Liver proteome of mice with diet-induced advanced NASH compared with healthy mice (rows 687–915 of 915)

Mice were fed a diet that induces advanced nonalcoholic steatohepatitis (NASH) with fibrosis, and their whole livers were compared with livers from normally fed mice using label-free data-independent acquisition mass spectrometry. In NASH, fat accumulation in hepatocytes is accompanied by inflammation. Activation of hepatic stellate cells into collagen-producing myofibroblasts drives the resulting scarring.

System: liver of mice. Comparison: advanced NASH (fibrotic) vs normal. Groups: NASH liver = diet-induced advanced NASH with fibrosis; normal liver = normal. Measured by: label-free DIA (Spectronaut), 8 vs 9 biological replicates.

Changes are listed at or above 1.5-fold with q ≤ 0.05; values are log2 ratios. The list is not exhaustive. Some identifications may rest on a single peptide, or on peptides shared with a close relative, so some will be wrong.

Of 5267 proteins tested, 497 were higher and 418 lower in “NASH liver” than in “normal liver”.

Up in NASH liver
Serpinb6 (Serpin B6)	+0.8, 8/8 agree, q=1e-06
C5 (Complement C5)	+0.8, 8/8 agree, q=0.0009
Gbp3 (Guanylate-binding protein 3)	+0.8, 8/8 agree, q=0.02
Pgm2 (Phosphopentomutase)	+0.8, 8/8 agree, q=2e-07
Serpina10 (Protein Z-dependent protease inhibitor)	+0.8, 7/8 agree, q=0.007
Swap70 (Switch-associated protein 70)	+0.8, 8/8 agree, q=9e-05
Cd99 (CD99 antigen)	+0.8, 8/8 agree, q=3e-08
Cog5 (Conserved oligomeric Golgi complex subunit 5)	+0.8, 7/8 agree, q=0.0003
Fkbp1a (Peptidyl-prolyl cis-trans isomerase FKBP1A)	+0.8, 8/8 agree, q=5e-07
Sh3glb2 (Endophilin-B2)	+0.8, 8/8 agree, q=4e-05
Klhdc4 (Kelch domain-containing protein 4)	+0.8, 8/8 agree, q=0.001
Mif4gd (MIF4G domain-containing protein)	+0.8, 8/8 agree, q=0.01
Saa4 (Serum amyloid A-4 protein)	+0.8, 8/8 agree, q=0.002
Cyfip2 (Cytoplasmic FMR1-interacting protein 2)	+0.8, 8/8 agree, q=5e-06
Susd2 (Sushi domain-containing protein 2)	+0.8, 8/8 agree, q=0.02
Mup20 (Major urinary protein 20)	+0.8, 7/8 agree, q=0.007
Cmpk2 (UMP-CMP kinase 2, mitochondrial)	+0.8, 8/8 agree, q=0.0003
Ccdc158 (Coiled-coil domain-containing protein 158)	+0.8, 8/8 agree, q=0.01
Mndal (Myeloid cell nuclear differentiation antigen-like protein)	+0.8, 8/8 agree, q=0.001
Camsap3 (Calmodulin-regulated spectrin-associated protein 3)	+0.8, 8/8 agree, q=0.01
Adprh (ADP-ribosylhydrolase ARH1)	+0.8, 8/8 agree, q=0.003
C4b (Complement C4-B)	+0.8, 8/8 agree, q=6e-05
Sult1c2 (Sulfotransferase 1C2)	+0.8, 8/8 agree, q=0.0009
Dap (Death-associated protein 1)	+0.8, 8/8 agree, q=5e-05
Postn (Periostin)	+0.8, 8/8 agree, q=0.05
Septin6 (Septin-6)	+0.8, 8/8 agree, q=0.002
Pygb (Glycogen phosphorylase, brain form)	+0.8, 8/8 agree, q=0.0003
Slc43a3 (Equilibrative nucleobase transporter 1)	+0.8, 8/8 agree, q=0.005
Endod1 (Endonuclease domain-containing 1 protein)	+0.8, 8/8 agree, q=0.0009
Ube3c (Ubiquitin-protein ligase E3C)	+0.8, 8/8 agree, q=0.02
Aak1 (AP2-associated protein kinase 1)	+0.8, 8/8 agree, q=0.002
Vwa5a (von Willebrand factor A domain-containing protein 5A)	+0.8, 8/8 agree, q=6e-08
Nid1 (Nidogen-1)	+0.7, 8/8 agree, q=0.003
Rbpms (RNA-binding protein with multiple splicing)	+0.7, 8/8 agree, q=0.0006
Dock1 (Dedicator of cytokinesis protein 1)	+0.7, 8/8 agree, q=0.0008
Tbc1d24 (TBC1 domain family member 24)	+0.7, 8/8 agree, q=0.002
Acaa1b (3-ketoacyl-CoA thiolase B, peroxisomal)	+0.7, 7/8 agree, q=0.04
Des (Desmin)	+0.7, 8/8 agree, q=3e-06
Ppp3r1 (Calcineurin subunit B type 1)	+0.7, 8/8 agree, q=0.0002
F13b (Coagulation factor XIII B chain)	+0.7, 8/8 agree, q=0.0003
Clec4f (C-type lectin domain family 4 member F)	+0.7, 8/8 agree, q=0.0003
Lcp1 (Plastin-2)	+0.7, 8/8 agree, q=6e-06
Rcn2 (Reticulocalbin-2)	+0.7, 8/8 agree, q=1e-05
Gls (Glutaminase kidney isoform, mitochondrial)	+0.7, 8/8 agree, q=4e-05
Chmp4b (Charged multivesicular body protein 4b)	+0.7, 8/8 agree, q=8e-08
Slc44a2 (Choline transporter-like protein 2)	+0.7, 8/8 agree, q=0.01
Hgfac (Hepatocyte growth factor activator serine protease)	+0.7, 8/8 agree, q=0.003
Tubb3 (Tubulin beta-3 chain)	+0.7, 8/8 agree, q=0.006
Map4 (Microtubule-associated protein 4)	+0.7, 8/8 agree, q=1e-06
Actg1 (Actin, cytoplasmic 2)	+0.7, 8/8 agree, q=0.0002
Hmga1 (High mobility group protein HMG-I/HMG-Y)	+0.7, 8/8 agree, q=1e-05
Rps6ka3 (Ribosomal protein S6 kinase alpha-3)	+0.7, 8/8 agree, q=0.003
Htt (Huntingtin)	+0.7, 8/8 agree, q=0.003
Slc3a2 (Amino acid transporter heavy chain SLC3A2)	+0.7, 8/8 agree, q=1e-05
Cybc1 (Cytochrome b-245 chaperone 1)	+0.7, 8/8 agree, q=0.0004
Oxct1 (Succinyl-CoA:3-ketoacid coenzyme A transferase 1, mitochondrial)	+0.7, 7/8 agree, q=0.004
Jpt2 (Jupiter microtubule associated homolog 2)	+0.7, 8/8 agree, q=0.0002
Ezr (Ezrin)	+0.7, 8/8 agree, q=2e-05
Ash2l (Set1/Ash2 histone methyltransferase complex subunit ASH2)	+0.7, 8/8 agree, q=0.02
Plekho2 (Pleckstrin homology domain-containing family O member 2)	+0.7, 8/8 agree, q=0.0004
Arhgef7 (Rho guanine nucleotide exchange factor 7)	+0.7, 8/8 agree, q=3e-05
Myh9 (Myosin-9)	+0.7, 8/8 agree, q=5e-09
Vma12 (Vacuolar ATPase assembly protein VMA12)	+0.7, 5/5 agree, q=0.008
Nap1l1 (Nucleosome assembly protein 1-like 1)	+0.7, 8/8 agree, q=4e-06
Tap1 (Antigen peptide transporter 1)	+0.7, 8/8 agree, q=4e-05
Cast (Calpastatin)	+0.7, 8/8 agree, q=3e-06
Slc25a4 (ADP/ATP translocase 1)	+0.7, 8/8 agree, q=2e-06
Cbx3 (Chromobox protein homolog 3)	+0.7, 8/8 agree, q=2e-06
Slc39a7 (Zinc transporter SLC39A7)	+0.7, 8/8 agree, q=0.02
Plg (Plasminogen)	+0.7, 8/8 agree, q=3e-05
Fhl1 (Four and a half LIM domains protein 1)	+0.7, 8/8 agree, q=2e-05
Mpp1 (55 kDa erythrocyte membrane protein)	+0.7, 8/8 agree, q=3e-06
Pglyrp2 (N-acetylmuramoyl-L-alanine amidase)	+0.7, 8/8 agree, q=0.005
C1s1 (Complement C1s-1 subcomponent)	+0.7, 8/8 agree, q=0.0004
Abcc9 (ATP-binding cassette sub-family C member 9)	+0.7, 8/8 agree, q=0.0004
Akt1 (RAC-alpha serine/threonine-protein kinase)	+0.7, 8/8 agree, q=0.001
Plod1 (Procollagen-lysine,2-oxoglutarate 5-dioxygenase 1)	+0.7, 8/8 agree, q=8e-05
Fbxo6 (F-box only protein 6)	+0.7, 8/8 agree, q=4e-06
Cdc23 (Cell division cycle protein 23 homolog)	+0.7, 8/8 agree, q=0.002
F9 (Coagulation factor IX)	+0.7, 8/8 agree, q=1e-06
Apoe (Apolipoprotein E)	+0.7, 7/8 agree, q=0.003
Klc1 (Kinesin light chain 1)	+0.7, 8/8 agree, q=0.02
Acaa1a (3-ketoacyl-CoA thiolase A, peroxisomal)	+0.7, 7/8 agree, q=0.02
Ostf1 (Osteoclast-stimulating factor 1)	+0.7, 8/8 agree, q=9e-08
Psap (Prosaposin)	+0.7, 8/8 agree, q=8e-06
Atp6ap1 (V-type proton ATPase subunit S1)	+0.7, 7/8 agree, q=0.01
Cdk2 (Cyclin-dependent kinase 2)	+0.7, 8/8 agree, q=0.0003
Fundc2 (FUN14 domain-containing protein 2)	+0.7, 8/8 agree, q=0.04
Ppp1r21 (Protein phosphatase 1 regulatory subunit 21)	+0.7, 8/8 agree, q=0.01
Hmox1 (Heme oxygenase 1)	+0.7, 8/8 agree, q=0.004
Syap1 (Synapse-associated protein 1)	+0.7, 7/8 agree, q=0.004
Septin4 (Septin-4)	+0.7, 8/8 agree, q=0.02
Tmem143 (Transmembrane protein 143)	+0.7, 7/8 agree, q=0.002
Mylk (Myosin light chain kinase, smooth muscle)	+0.7, 8/8 agree, q=1e-08
Pgd (6-phosphogluconate dehydrogenase, decarboxylating)	+0.7, 8/8 agree, q=1e-07
Smoc1 (SPARC-related modular calcium-binding protein 1)	+0.7, 8/8 agree, q=0.0002
Cpsf3 (Cleavage and polyadenylation specificity factor subunit 3)	+0.7, 8/8 agree, q=0.002
Abhd12 (Lysophosphatidylserine lipase ABHD12)	+0.7, 7/8 agree, q=9e-05
Cadm1 (Cell adhesion molecule 1)	+0.7, 8/8 agree, q=8e-05
Lsm1 (U6 snRNA-associated Sm-like protein LSm1)	+0.7, 8/8 agree, q=0.0008
Rpp25l (Ribonuclease P protein subunit p25-like protein)	+0.7, 7/8 agree, q=0.03
Pigr (Polymeric immunoglobulin receptor)	+0.7, 8/8 agree, q=0.003
Acap2 (Arf-GAP with coiled-coil, ANK repeat and PH domain-containing protein 2)	+0.7, 8/8 agree, q=0.01
Fnbp1 (Formin-binding protein 1)	+0.7, 8/8 agree, q=0.0007
Mecp2 (Methyl-CpG-binding protein 2)	+0.7, 8/8 agree, q=0.0002
Sntb2 (Beta-2-syntrophin)	+0.7, 8/8 agree, q=9e-05
Ywhah (14-3-3 protein eta)	+0.7, 8/8 agree, q=8e-09
Tcn2 (Transcobalamin-2)	+0.7, 8/8 agree, q=0.03
Pgm3 (Phosphoacetylglucosamine mutase)	+0.7, 8/8 agree, q=0.007
Ctdp1 (RNA polymerase II subunit A C-terminal domain phosphatase)	+0.7, 8/8 agree, q=0.01
Gsk3a (Glycogen synthase kinase-3 alpha)	+0.7, 7/8 agree, q=0.02
Ubqln2 (Ubiquilin-2)	+0.7, 8/8 agree, q=0.0002
Use1 (Vesicle transport protein USE1)	+0.7, 8/8 agree, q=0.0008
Fas (Tumor necrosis factor receptor superfamily member 6)	+0.6, 8/8 agree, q=0.0002
Ifit3 (Interferon-induced protein with tetratricopeptide repeats 3)	+0.6, 7/8 agree, q=0.04
Clasp2 (CLIP-associating protein 2)	+0.6, 8/8 agree, q=0.05
Srgap2 (SLIT-ROBO Rho GTPase-activating protein 2)	+0.6, 8/8 agree, q=0.008
Alcam (CD166 antigen)	+0.6, 8/8 agree, q=0.0003
Nid2 (Nidogen-2)	+0.6, 8/8 agree, q=0.0004
Itga9 (Integrin alpha-9)	+0.6, 8/8 agree, q=0.02
Pakap (PALM2-AKAP2 fusion protein)	+0.6, 8/8 agree, q=0.0009
Itih2 (Inter-alpha-trypsin inhibitor heavy chain H2)	+0.6, 8/8 agree, q=0.0003
Vps41 (Vacuolar protein sorting-associated protein 41 homolog)	+0.6, 8/8 agree, q=0.0002
Tifa (TRAF-interacting protein with FHA domain-containing protein A)	+0.6, 6/7 agree, q=0.05
Ptpn12 (Tyrosine-protein phosphatase non-receptor type 12)	+0.6, 8/8 agree, q=0.01
Tomm34 (Mitochondrial import receptor subunit TOM34)	+0.6, 8/8 agree, q=3e-06
Snx24 (Sorting nexin-24)	+0.6, 7/8 agree, q=0.03
H2-D1 (H-2 class I histocompatibility antigen, D-B alpha chain)	+0.6, 8/8 agree, q=1e-05
Rock2 (Rho-associated protein kinase 2)	+0.6, 8/8 agree, q=5e-05
C9 (Complement component C9)	+0.6, 8/8 agree, q=0.02
Slc2a1 (Solute carrier family 2, facilitated glucose transporter member 1)	+0.6, 8/8 agree, q=0.0003
Tubb5 (Tubulin beta-5 chain)	+0.6, 8/8 agree, q=8e-07
Tapbp (Tapasin)	+0.6, 8/8 agree, q=1e-05
C1ra (Complement C1r-A subcomponent)	+0.6, 8/8 agree, q=0.001
C4bpa (C4b-binding protein)	+0.6, 8/8 agree, q=0.001
Ppp1r2 (Protein phosphatase inhibitor 2)	+0.6, 8/8 agree, q=1e-05
Fmr1 (Fragile X messenger ribonucleoprotein 1)	+0.6, 8/8 agree, q=0.01
Numa1 (Nuclear mitotic apparatus protein 1)	+0.6, 8/8 agree, q=6e-06
Aldh3a2 (Aldehyde dehydrogenase family 3 member A2)	+0.6, 7/8 agree, q=0.005
Cd2ap (CD2-associated protein)	+0.6, 8/8 agree, q=2e-06
Cda (Cytidine deaminase)	+0.6, 7/8 agree, q=0.01
Gkap1 (G kinase-anchoring protein 1)	+0.6, 6/6 agree, q=0.03
Icam1 (Intercellular adhesion molecule 1)	+0.6, 8/8 agree, q=0.0006
Mff (Mitochondrial fission factor)	+0.6, 8/8 agree, q=0.009
Nqo1 (NAD(P)H dehydrogenase [quinone] 1)	+0.6, 7/8 agree, q=0.02
Serpina1b (Alpha-1-antitrypsin 1-2)	+0.6, 8/8 agree, q=2e-06
Uros (Uroporphyrinogen-III synthase)	+0.6, 7/8 agree, q=0.0006
Lgals3bp (Galectin-3-binding protein)	+0.6, 8/8 agree, q=0.0003

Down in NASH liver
Glyat (Glycine N-acyltransferase)	-0.6, 8/8 agree, q=5e-08
Eif4e2 (Eukaryotic translation initiation factor 4E type 2)	-0.6, 7/8 agree, q=0.02
Uroc1 (Urocanate hydratase)	-0.6, 8/8 agree, q=3e-07
Lactb2 (Endoribonuclease LACTB2)	-0.6, 8/8 agree, q=4e-06
Epb41l5 (Band 4.1-like protein 5)	-0.6, 8/8 agree, q=5e-05
Lipa (Lysosomal acid lipase/cholesteryl ester hydrolase)	-0.6, 8/8 agree, q=4e-05
L2hgdh (L-2-hydroxyglutarate dehydrogenase, mitochondrial)	-0.6, 8/8 agree, q=0.0005
Naxd (ATP-dependent (S)-NAD(P)H-hydrate dehydratase)	-0.6, 8/8 agree, q=6e-07
Tfr2 (Transferrin receptor protein 2)	-0.6, 8/8 agree, q=2e-06
Atp5f1e (ATP synthase F(1) complex subunit epsilon, mitochondrial)	-0.6, 8/8 agree, q=3e-05
Smpd1 (Sphingomyelin phosphodiesterase)	-0.6, 7/7 agree, q=0.001
Gsto1 (Glutathione S-transferase omega-1)	-0.6, 8/8 agree, q=2e-07
Ndufaf3 (NADH dehydrogenase [ubiquinone] 1 alpha subcomplex assembly factor 3)	-0.6, 8/8 agree, q=2e-05
Acsf2 (Medium-chain acyl-CoA ligase ACSF2, mitochondrial)	-0.6, 8/8 agree, q=8e-09
Hint2 (Adenosine 5'-monophosphoramidase HINT2)	-0.6, 8/8 agree, q=9e-07
Mtnd1 (NADH-ubiquinone oxidoreductase chain 1)	-0.6, 8/8 agree, q=0.0004
Sdc1 (Syndecan-1)	-0.6, 7/7 agree, q=0.006
Ndufa7 (NADH dehydrogenase [ubiquinone] 1 alpha subcomplex subunit 7)	-0.6, 8/8 agree, q=7e-05
Cyp2c70 (Cytochrome P450 2C70)	-0.6, 7/8 agree, q=0.04
Mtif3 (Translation initiation factor IF-3, mitochondrial)	-0.6, 7/7 agree, q=0.004
Tram1 (Translocating chain-associated membrane protein 1)	-0.6, 8/8 agree, q=0.0002
Oxsm (3-oxoacyl-[acyl-carrier-protein] synthase, mitochondrial)	-0.6, 8/8 agree, q=1e-06
Aox3 (Aldehyde oxidase 3)	-0.6, 8/8 agree, q=8e-05
Nf1 (Neurofibromin)	-0.6, 7/8 agree, q=0.02
Atp5mk (ATP synthase F(0) complex subunit k, mitochondrial)	-0.6, 8/8 agree, q=3e-06
Maob (Amine oxidase [flavin-containing] B)	-0.6, 8/8 agree, q=5e-05
Sdha (Succinate dehydrogenase [ubiquinone] flavoprotein subunit, mitochondrial)	-0.6, 8/8 agree, q=2e-08
Atp5f1c (ATP synthase F(1) complex subunit gamma, mitochondrial)	-0.6, 8/8 agree, q=3e-08
Akr1c13 (Aldo-keto reductase family 1 member C13)	-0.6, 8/8 agree, q=3e-07
Mccc2 (Methylcrotonoyl-CoA carboxylase beta chain, mitochondrial)	-0.6, 8/8 agree, q=3e-07
Sepsecs (O-phosphoseryl-tRNA(Sec) selenium transferase)	-0.6, 8/8 agree, q=0.005
Cox6a1 (Cytochrome c oxidase subunit 6A1, mitochondrial)	-0.6, 8/8 agree, q=0.0001
Aox2 (Aldehyde oxidase 2)	-0.6, 8/8 agree, q=0.03
Hibadh (3-hydroxyisobutyrate dehydrogenase, mitochondrial)	-0.6, 8/8 agree, q=2e-06
Coq6 (Ubiquinone biosynthesis monooxygenase COQ6, mitochondrial)	-0.6, 8/8 agree, q=2e-07
Clec2d (C-type lectin domain family 2 member D)	-0.6, 6/6 agree, q=0.01
Tstd3 (Thiosulfate sulfurtransferase/rhodanese-like domain-containing protein 3)	-0.6, 8/8 agree, q=0.0002
Apoa5 (Apolipoprotein A-V)	-0.6, 8/8 agree, q=4e-05
Gabarapl2 (Gamma-aminobutyric acid receptor-associated protein-like 2)	-0.6, 8/8 agree, q=0.002
Stt3a (Dolichyl-diphosphooligosaccharide--protein glycosyltransferase subunit STT3A)	-0.6, 8/8 agree, q=0.0002
Agmat (Guanidino acid hydrolase, mitochondrial)	-0.6, 8/8 agree, q=1e-06
Glo1 (Lactoylglutathione lyase)	-0.6, 8/8 agree, q=2e-06
Mtco2 (Cytochrome c oxidase subunit 2)	-0.6, 8/8 agree, q=3e-07
Ebp (3-beta-hydroxysteroid-Delta(8),Delta(7)-isomerase)	-0.6, 8/8 agree, q=6e-05
Tpd52l1 (Tumor protein D53)	-0.6, 7/7 agree, q=0.001
Mccc1 (Methylcrotonoyl-CoA carboxylase subunit alpha, mitochondrial)	-0.6, 8/8 agree, q=2e-07
Aqp1 (Aquaporin-1)	-0.6, 8/8 agree, q=2e-05
Gpr182 (G-protein coupled receptor 182)	-0.6, 8/8 agree, q=1e-05
Selenbp1 (Methanethiol oxidase)	-0.6, 8/8 agree, q=3e-05
Macrod1 (ADP-ribose glycohydrolase MACROD1)	-0.6, 8/8 agree, q=5e-05
Taco1 (Translational activator of cytochrome c oxidase 1)	-0.6, 8/8 agree, q=7e-07
Hpn (Serine protease hepsin)	-0.6, 8/8 agree, q=0.0003
Naa16 (N-alpha-acetyltransferase 16, NatA auxiliary subunit)	-0.6, 7/8 agree, q=0.03
Mtnd4 (NADH-ubiquinone oxidoreductase chain 4)	-0.6, 8/8 agree, q=0.0002
Tuba4a (Tubulin alpha-4A chain)	-0.6, 8/8 agree, q=0.0001
Slc31a1 (High affinity copper uptake protein 1)	-0.6, 6/6 agree, q=0.01
Tmem126b (Complex I assembly factor TMEM126B, mitochondrial)	-0.6, 8/8 agree, q=0.003
Nipsnap1 (Protein NipSnap homolog 1)	-0.6, 8/8 agree, q=2e-07
Naga (Alpha-N-acetylgalactosaminidase)	-0.6, 8/8 agree, q=0.0002
Urad (2-oxo-4-hydroxy-4-carboxy-5-ureidoimidazoline decarboxylase)	-0.6, 7/8 agree, q=0.003
Them4 (Acyl-coenzyme A thioesterase THEM4)	-0.6, 8/8 agree, q=2e-05
Gch1 (GTP cyclohydrolase 1)	-0.6, 8/8 agree, q=0.0002
Mpc1 (Mitochondrial pyruvate carrier 1)	-0.6, 8/8 agree, q=5e-06
Rapgef5 (Rap guanine nucleotide exchange factor 5)	-0.6, 6/6 agree, q=0.001
Aldh8a1 (2-aminomuconic semialdehyde dehydrogenase)	-0.6, 8/8 agree, q=2e-07
Aldh6a1 (Methylmalonate-semialdehyde/malonate-semialdehyde dehydrogenase [acylating], mitochondrial)	-0.6, 8/8 agree, q=9e-08
Atp5pb (ATP synthase peripheral stalk subunit b, mitochondrial)	-0.6, 8/8 agree, q=4e-08
Enpep (Glutamyl aminopeptidase)	-0.6, 8/8 agree, q=3e-05
Ndufs3 (NADH dehydrogenase [ubiquinone] iron-sulfur protein 3, mitochondrial)	-0.6, 8/8 agree, q=2e-05
Rab9a (Ras-related protein Rab-9A)	-0.6, 8/8 agree, q=2e-08
Tmem30a (Cell cycle control protein 50A)	-0.6, 8/8 agree, q=7e-09
Aadac (Arylacetamide deacetylase)	-0.6, 8/8 agree, q=2e-07
Uqcrq (Cytochrome b-c1 complex subunit 8)	-0.6, 8/8 agree, q=7e-05
Mpst (3-mercaptopyruvate sulfurtransferase)	-0.6, 8/8 agree, q=1e-06
Cyp27a1 (Sterol 26-hydroxylase, mitochondrial)	-0.6, 8/8 agree, q=9e-06
Arpc1a (Actin-related protein 2/3 complex subunit 1A)	-0.6, 8/8 agree, q=2e-05
Acp6 (Lysophosphatidic acid phosphatase type 6)	-0.6, 8/8 agree, q=1e-07
Atp1a1 (Sodium/potassium-transporting ATPase subunit alpha-1)	-0.6, 8/8 agree, q=4e-07
mt-Co3 (Cytochrome c oxidase subunit 3)	-0.6, 7/8 agree, q=0.0008
Ces3b (Carboxylesterase 3B)	-0.6, 8/8 agree, q=0.0003
Fxn (Frataxin, mitochondrial)	-0.6, 8/8 agree, q=0.001